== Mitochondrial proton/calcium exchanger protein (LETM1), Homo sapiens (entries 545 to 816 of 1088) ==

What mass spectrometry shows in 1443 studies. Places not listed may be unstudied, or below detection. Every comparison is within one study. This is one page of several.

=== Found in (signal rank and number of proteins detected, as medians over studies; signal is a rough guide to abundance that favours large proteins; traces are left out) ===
- Burkitt lymphoma tumor [rank 1200 of 4900 (1 study)]
- 3D bone model [rank 1000 of 3300 (1 study)]
- adipose tissue mast cells [rank 960 of 3000 (1 study)]
- pancreatic ductal adenocarcinoma xenograft (Homo sapiens with Mus musculus) [rank 940 of 2800 (1 study)]
- liver microtissues [rank 640 of 1300 (1 study)]
- pancreas [rank 1200 of 4500 (5 studies, 1100 to 2100)]
- DU145 cells [rank 1400 of 6200 (2 studies, 1100 to 1700)]
- NCI-H1650 cells [rank 1000 of 3300 (1 study)]
- SEM cells [rank 1600 of 8100 (1 study)]
- ileal surface epithelium [rank 580 of 1100 (1 study)]
- BE(2)-C cells [rank 1300 of 5400 (2 studies, 800 to 1800)]
- liver metastasis [rank 1500 of 7000 (1 study)]
- endometrium [rank 1100 of 4000 (1 study)]
- U2OS cells [rank 1300 of 4800 (20 studies, middle half 900 to 1600)]
- SUP-T1 cells [rank 940 of 2700 (2 studies, 820 to 1100)]
- K029A cells [rank 1500 of 6600 (1 study)]
- alveolar type 2 epithelial cells [rank 920 of 2600 (1 study)]
- OPM-2 cells [rank 1600 of 8100 (1 study)]
- neuroblastoma cells [rank 940 of 2700 (2 studies, 730 to 1200)]
- OE33 cells [rank 1200 of 4600 (2 studies, 1100 to 1300)]
- CD34+ bone marrow cells [rank 1200 of 4100 (1 study)]
- IMR-32 cells [rank 1000 of 3200 (1 study)]
- brainstem [rank 1200 of 4000 (1 study)]
- A2780 cells [rank 1400 of 6100 (4 studies, 850 to 2000)]
- hCMEC/D3 cells [rank 1400 of 5500 (2 studies, 1000 to 1700)]
- medulloblastoma [rank 1600 of 7700 (2 studies, 1500 to 1700)]
- colon cancer cells [rank 1400 of 6100 (1 study)]
- DAOY cells [rank 1400 of 5900 (2 studies, 980 to 1900)]
- podocytes [rank 950 of 2700 (2 studies, 870 to 1000)]
- nasal epithelium ALI culture (Homo sapiens with Severe acute respiratory syndrome coronavirus 2) [rank 1200 of 4300 (1 study)]
- CD8+ CAR-T cells [rank 1500 of 6400 (1 study)]
- pancreatic tumor [rank 1600 of 7600 (3 studies, 800 to 2600)]
- PL45 cells [rank 920 of 2500 (1 study)]
- SCC61 cells [rank 1100 of 3300 (1 study)]
- bone marrow [rank 1200 of 3800 (2 studies, 1100 to 1200)]
- synovial membrane [rank 1600 of 7000 (1 study)]
- paraganglioma [rank 1100 of 3500 (1 study)]
- RPTEC/TERT1 cells [rank 1200 of 4000 (1 study)]
- HepaRG cells [rank 880 of 2200 (3 studies, 680 to 1100)]
- mature monocyte-derived dendritic cells (Homo sapiens with human herpesvirus 1) [rank 1200 of 3800 (1 study)]
- cardiac microtissue [rank 1100 of 3300 (1 study)]
- lung tumor [rank 1300 of 4700 (5 studies, 790 to 2300)]
- neural progenitor cells [rank 1400 of 5700 (5 studies, 130 to 2000)]
- Patu-T cells [rank 990 of 2800 (1 study)]
- HEK293T cells (Homo sapiens with Human immunodeficiency virus 2) [rank 540 of 820 (1 study)]
- pheochromocytoma cells [rank 1100 of 3600 (1 study)]
- monocyte-derived mature dendritic cells (Homo sapiens with Human alphaherpesvirus 1) [rank 1200 of 3900 (1 study)]
- primary hepatocytes [rank 1400 of 5400 (2 studies, 1100 to 1700)]
- MD55A3 cells [rank 1700 of 7700 (1 study)]
- nasal epithelium ALI culture [rank 1200 of 4300 (1 study)]
- meibomian gland carcinoma cells [rank 1200 of 3800 (1 study)]
- T cells [rank 1200 of 3700 (7 studies, 730 to 1700)]
- Ramos cells [rank 1300 of 4500 (5 studies, 930 to 1500)]
- brain microvascular endothelial cells [rank 1300 of 4900 (5 studies, 1100 to 1500)]
- AMO-1 cells [rank 1200 of 3900 (2 studies, 1100 to 1300)]
- BT40 cells [rank 1300 of 4600 (1 study)]
- iPS cells [rank 1100 of 3400 (5 studies, 840 to 1800)]
- cardiac organoids [rank 1400 of 5200 (2 studies, 1200 to 1600)]
- trophoblast stem cells [rank 1400 of 5200 (2 studies, 690 to 2100)]
- skeletal muscle fibers [rank 960 of 2400 (5 studies, 430 to 1700)]
- SW1463 cells [rank 1800 of 8600 (1 study)]
- hepatocytes [rank 1200 of 3500 (7 studies, 800 to 1700)]
- motor cortex [rank 1100 of 3000 (1 study)]
- H226 cells [rank 1100 of 3100 (1 study)]
- RD cells (Homo sapiens with Enterovirus A71) [rank 1000 of 2600 (1 study)]
- Hs 766T cells [rank 1000 of 2700 (1 study)]
- KURAMOCHI cells [rank 1400 of 5100 (1 study)]
- mature monocyte-derived dendritic cells (Homo sapiens with human herpesvirus 2) [rank 1200 of 3800 (1 study)]
- P12-ICHIKAWA cells [rank 1100 of 3300 (1 study)]
- WI-38 cells [rank 1000 of 2500 (1 study)]
- colorectal adenoma [rank 1400 of 5200 (2 studies, 980 to 1900)]
- RCC4 cells [rank 1600 of 6300 (1 study)]
- EBC-1 cells [rank 1400 of 5000 (2 studies, 910 to 1900)]
- low-grade serous ovarian cancer cells [rank 1200 of 3400 (1 study)]
- activated CD4+ T cells [rank 1200 of 3400 (1 study)]
- naive B cells [rank 1100 of 3300 (2 studies, 1000 to 1300)]
- HPDE cells [rank 1000 of 2500 (1 study)]
- trophectoderm-like cells [rank 1900 of 8600 (1 study)]
- monocyte-derived mature dendritic cells (Homo sapiens with Human alphaherpesvirus 2) [rank 1200 of 3900 (1 study)]
- muscle-tendon tissue [rank 1100 of 3000 (1 study)]
- small intestine epithelium [rank 600 of 890 (1 study)]
- aortic smooth muscle cells [rank 1500 of 5300 (1 study)]
- H292 cells [rank 820 of 1700 (1 study)]
- high-grade glioma [rank 1200 of 3500 (2 studies, 1100 to 1300)]
- MOLM-13 cells [rank 1500 of 5800 (3 studies, 910 to 1800)]
- MUTZ-3 cells [rank 1300 of 4200 (1 study)]
- AsPC-1 cells [rank 1300 of 4000 (3 studies, 650 to 1600)]
- diffuse intrinsic pontine glioma cells [rank 1000 of 2600 (1 study)]
- OVSAHO cells [rank 1400 of 5000 (1 study)]
- neurons [rank 1500 of 5800 (1 study)]
- skin mast cells [rank 1100 of 2900 (1 study)]
- visceral adipose tissue [rank 1000 of 2400 (2 studies, 910 to 1100)]
- induced regulatory T cells [rank 1200 of 3500 (1 study)]
- duodenum [rank 710 of 1200 (1 study)]
- SK-N-BE(2) cells [rank 1700 of 6600 (2 studies, 750 to 2600)]
- WPMY-1 cells [rank 1200 of 3100 (1 study)]
- liver [rank 1400 of 4700 (21 studies, middle half 1200 to 1600)]
- intracellular in epithelial cells (Pseudomonas aeruginosa with Homo sapiens) [rank 1400 of 4200 (1 study)]
- KGN cells [rank 1300 of 4100 (3 studies, 640 to 1400)]
- HPAF-II cells [rank 1100 of 2700 (3 studies, 1000 to 1400)]
- olfactory bulb [rank 1200 of 3000 (2 studies, 970 to 1400)]
- RS4;11 cells [rank 1600 of 5800 (1 study)]
- KARPAS-45 cells [rank 1200 of 3400 (1 study)]
- cardiac fibroblasts [rank 1200 of 3200 (2 studies, 1000 to 1400)]
- RPE1 cells [rank 1300 of 3800 (4 studies, 670 to 1900)]
- MRC-5 cells [rank 1500 of 4700 (2 studies, 660 to 2300)]
- CCRF-CEM cells [rank 1300 of 3600 (1 study)]
- HCC38 cells [rank 670 of 960 (1 study)]
- iPSC-derived podocytes [rank 1300 of 3400 (1 study)]
- MOLT-16 cells [rank 1300 of 3400 (1 study)]
- ECRF24 cells [rank 1200 of 3300 (1 study)]
- exocrine pancreas [rank 1700 of 5800 (2 studies, 1200 to 2100)]
- IGROV1 cells [rank 1600 of 5200 (1 study)]
- LN-18 cells [rank 1000 of 2300 (1 study)]
- prostate tumor xenograft [rank 850 of 1500 (1 study)]
- prostate cancer organoids [rank 1900 of 7100 (1 study)]
- macrophages [rank 1300 of 3600 (2 studies, 1200 to 1400)]
- A431 cells [rank 1700 of 6200 (4 studies, 1500 to 2400)]
- SUIT-2.028 cells [rank 930 of 1700 (1 study)]
- metastatic tumor [rank 1000 of 2100 (1 study)]
- myotubes [rank 1100 of 2500 (3 studies, 900 to 1700)]
- umbilical cord blood [rank 1000 of 2200 (1 study)]
- lung [rank 1300 of 3400 (9 studies, middle half 1100 to 2000)]
- HFF-1 cells [rank 1600 of 4700 (4 studies, 820 to 1900)]
- WM-266-4 cells [rank 1100 of 2500 (1 study)]
- white matter [rank 1400 of 3600 (3 studies, 450 to 1700)]
- double-positive cells [rank 1700 of 5800 (1 study)]
- neuroepithelial stem cells [rank 1300 of 3200 (1 study)]
- NIH:OVCAR-3 cells [rank 1600 of 4900 (1 study)]
- melanoma [rank 1800 of 6100 (2 studies, 1200 to 2400)]
- HPAC cells [rank 1100 of 2400 (3 studies, 720 to 1200)]
- frontal lobe [rank 1300 of 3000 (1 study)]
- SUIT-2 cells [rank 1100 of 2300 (2 studies, 1100 to 1200)]
- meninges [rank 1100 of 2400 (1 study)]
- memory T cells [rank 1700 of 5500 (1 study)]
- monocyte-derived mature dendritic cells [rank 1500 of 3900 (1 study)]
- C1R cells [rank 1100 of 2200 (1 study)]
- LPS141 cells [rank 1900 of 6600 (1 study)]
- myoblasts (Homo sapiens with Zika virus) [rank 1300 of 3300 (1 study)]
- mitral valve [rank 1300 of 3000 (1 study)]
- telencephalic organoids [rank 1800 of 5900 (1 study)]
- HSB-2 cells [rank 1400 of 3300 (1 study)]
- monocytes [rank 1300 of 2900 (4 studies)]
- CD8+ T cells [rank 1200 of 2600 (3 studies, 750 to 1400)]
- ALL-SIL cells [rank 1400 of 3300 (1 study)]
- HSC-6 cells [rank 1400 of 3200 (1 study)]
- tonsil [rank 1700 of 5000 (1 study)]
- BJ-5ta cells [rank 1900 of 6400 (1 study)]
- MDA-MB-415 cells [rank 1500 of 4000 (1 study)]
- ChiPS4 cells [rank 1500 of 3900 (1 study)]
- skeletal muscle [rank 1400 of 3200 (7 studies, 300 to 2000)]
- BPH1 cells [rank 960 of 1600 (1 study)]
- NCI-H838 cells [rank 1400 of 3100 (1 study)]
- Capan-2 cells [rank 1200 of 2400 (3 studies, 920 to 1500)]
- epidermis [rank 1200 of 2300 (3 studies, 440 to 1600)]
- stem cell-derived islets [rank 1700 of 4700 (1 study)]
- LN-229 cells [rank 1300 of 2900 (1 study)]
- endometrial stromal cells [rank 890 of 1300 (1 study)]
- SNU-387 cells [rank 2000 of 6300 (2 studies, 1800 to 2100)]
- brainstem organoids [rank 1400 of 3000 (1 study)]
- vertebra [rank 1900 of 5700 (1 study)]
- iPSC-derived cardiomyocyte differentiation culture [rank 1700 of 4400 (1 study)]
- thyroid [rank 1200 of 2200 (1 study)]
- monocytes (Homo sapiens with Zika virus) [rank 1300 of 2800 (1 study)]
- 786-O cells [rank 1100 of 1900 (2 studies)]
- tumor-associated macrophages [rank 1700 of 4700 (2 studies, 1500 to 2000)]
- teratoma [rank 1500 of 3400 (1 study)]
- head and neck squamous cell carcinoma tumor [rank 2400 of 9200 (1 study)]
- ascending colon [rank 1200 of 2300 (1 study)]
- rectal cancer [rank 1600 of 4000 (1 study)]
- epidermis of skin equivalent [rank 1500 of 3700 (1 study)]
- HCC827 cells [rank 1700 of 4500 (2 studies, 560 to 2900)]
- mature monocyte-derived dendritic cells [rank 1600 of 3800 (1 study)]
- sonicate fluid [rank 1300 of 2700 (1 study)]
- colon submucosa/wall [rank 1400 of 3000 (1 study)]
- BeWo b30 cells [rank 1600 of 4000 (1 study)]
- neural stem cell spheroids [rank 1300 of 2600 (1 study)]
- oral squamous cell carcinoma [rank 1700 of 4600 (1 study)]
- IMR-90 cells [rank 2200 of 7500 (1 study)]
- astrocytes [rank 1600 of 4000 (3 studies, 490 to 1700)]
- intestine [rank 1200 of 2200 (1 study)]
- CD8+ T cell clones [rank 1400 of 2800 (1 study)]
- 143B cells [rank 1800 of 4500 (1 study)]
- SCC-25 cells [rank 1500 of 3300 (1 study)]
- HCC1937 cells [rank 1700 of 4100 (1 study)]
- amygdala [rank 1100 of 1700 (1 study)]
- NBL-S cells [rank 1600 of 3900 (1 study)]
- CD3+ T cells [rank 1500 of 3100 (1 study)]
- ReN-derived astrocytes [rank 1300 of 2300 (1 study)]
- brain organoids (Homo sapiens with Oropouche virus) [rank 1900 of 5200 (1 study)]
- subcutaneous adipose tissue [rank 1700 of 3900 (3 studies, 1000 to 1800)]
- skin [rank 1600 of 3400 (9 studies, middle half 1300 to 1800)]
- skull [rank 1900 of 5100 (1 study)]
- Caki-1 cells [rank 1400 of 2800 (2 studies, 1300 to 1500)]
- pancreatic stroma [rank 1200 of 2000 (1 study)]
- myoblasts [rank 1400 of 2700 (2 studies, 1300 to 1500)]
- SK-N-BE(2)-C cells [rank 1900 of 4700 (1 study)]
- 2102Ep cells [rank 1500 of 3200 (1 study)]
- medulla oblongata [rank 1500 of 2900 (1 study)]
- low-density neutrophils [rank 1500 of 3200 (1 study)]
- pancreatic islets [rank 1900 of 4700 (3 studies, 1400 to 2500)]
- LOUCY cells [rank 1700 of 3600 (1 study)]
- naive T cells [rank 2000 of 5400 (1 study)]
- pelvis [rank 2000 of 5400 (1 study)]
- H9 embryonic stem cells [rank 1900 of 4600 (1 study)]
- neutrophils [rank 1700 of 3800 (2 studies, 640 to 2700)]
- exocrine pancreas parenchyma [rank 1400 of 2500 (1 study)]
- cortical neurons [rank 1300 of 2200 (1 study)]
- SK-HEP-1 cells [rank 1700 of 3600 (1 study)]
- regulatory T cells [rank 1500 of 3100 (1 study)]
- honeycomb cyst airway [rank 1700 of 3500 (1 study)]
- monocyte-derived dendritic cells [rank 1300 of 2100 (1 study)]
- esophageal epithelium [rank 1400 of 2500 (1 study)]
- A431/CCKBR cells [rank 1700 of 3500 (1 study)]
- articular chondrocytes [rank 2400 of 7200 (1 study)]
- triple-negative breast cancer cells [rank 1400 of 2300 (1 study)]
- choroid plexus organoids [rank 2300 of 6300 (1 study)]
- ACHN cells [rank 1700 of 3400 (1 study)]
- bone marrow leukemic blasts [rank 1400 of 2200 (1 study)]
- differentiated neurons [rank 1600 of 3200 (1 study)]
- conventional CD4+ T cells [rank 1600 of 3000 (1 study)]
- placental villi (Homo sapiens with Zika virus) [rank 1700 of 3200 (1 study)]
- adipose-derived stem cells [rank 1700 of 3100 (1 study)]
- HCA2 fibroblasts [rank 1300 of 2000 (1 study)]
- epithelium overlying fibroblastic foci [rank 1500 of 2500 (1 study)]
- platelets [rank 1800 of 3500 (5 studies, 1300 to 2200)]
- cortical plate [rank 1500 of 2600 (1 study)]
- CFPAC-1 cells [rank 1400 of 2200 (2 studies)]
- PEER cells [rank 1800 of 3400 (1 study)]
- HMEC-1 cells [rank 1800 of 3300 (1 study)]
- placental villi [rank 1800 of 3200 (1 study)]
- olfactory mucosa [rank 1800 of 3300 (1 study)]
- middle temporal gyrus [rank 1800 of 3200 (1 study)]
- iPSC-derived midbrain progenitor cells [rank 2600 of 6700 (1 study)]
- hematopoietic stem cells [rank 1900 of 3500 (1 study)]
- sensorimotor cortex [rank 1800 of 3200 (1 study)]
- iris [rank 1700 of 2800 (1 study)]
- bone marrow mesenchymal progenitor cells [rank 2000 of 3500 (1 study)]
- sputum [rank 1700 of 2600 (1 study)]
- MO3.13 cells [rank 1900 of 3200 (1 study)]
- placenta [rank 1700 of 2500 (1 study)]
- bronchoalveolar lavage fluid [rank 2400 of 4600 (1 study)]
- ventricular zone [rank 1800 of 2600 (1 study)]
- HEK293A cells [rank 2300 of 4400 (1 study)]
- Caki-2 cells [rank 2000 of 3300 (1 study)]
- skull bone marrow [rank 2300 of 4300 (1 study)]
- carotid atherosclerotic plaque [rank 2400 of 4400 (1 study)]
- pelvis bone marrow [rank 2600 of 5500 (1 study)]
- stratum corneum [rank 2100 of 3500 (1 study)]
- HFF-1 cells (Homo sapiens with Monkeypox virus) [rank 2000 of 3000 (1 study)]
- B cells [rank 2000 of 2900 (3 studies, 1100 to 3200)]
- urinary bladder [rank 2500 of 4600 (1 study)]
- mesangial cells [rank 3000 of 6800 (1 study)]
- NLF cells [rank 2200 of 3600 (1 study)]
- blood neutrophils [rank 2500 of 4400 (4 studies, 1300 to 3100)]
- vertebra bone marrow [rank 3200 of 5400 (1 study)]
- TIG-3 cells [rank 3700 of 6700 (1 study)]
- anterior lens capsule [rank 3700 of 5500 (1 study)]
- Flp-In 293 cells [rank 4600 of 7700 (1 study)]

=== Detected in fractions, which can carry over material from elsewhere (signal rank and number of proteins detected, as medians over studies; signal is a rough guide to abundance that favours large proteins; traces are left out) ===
- HCT116 cells, mitochondria [rank 32 of 1900 (2 studies, 30 to 34)]
- adipocytes, mitochondria [rank 34 of 2000 (1 study)]
- SH-SY5Y cells, mitochondria [rank 57 of 3000 (1 study)]
- lung adenocarcinoma cell lines, membranes [rank 62 of 2200 (1 study)]
- PC-3 cells, membranes [rank 94 of 4600 (1 study)]
- pancreatic cancer cell lines, nucleus [rank 80 of 2800 (1 study)]
- K562 cells, mitochondria [rank 85 of 3100 (1 study)]
- HEK293T cells, mitochondria [rank 120 of 2800 (3 studies, 98 to 180)]
- U2OS cells, mitochondria [rank 120 of 2100 (1 study)]
- HepG2 cells, mitochondria [rank 110 of 1700 (1 study)]
- MCF-12F cells, mitochondria [rank 130 of 2100 (1 study)]
- HEK293 cells, mitochondria [rank 180 of 2900 (7 studies, 100 to 460)]
- MCF7 cells, membrane and organelle fraction [rank 140 of 1800 (1 study)]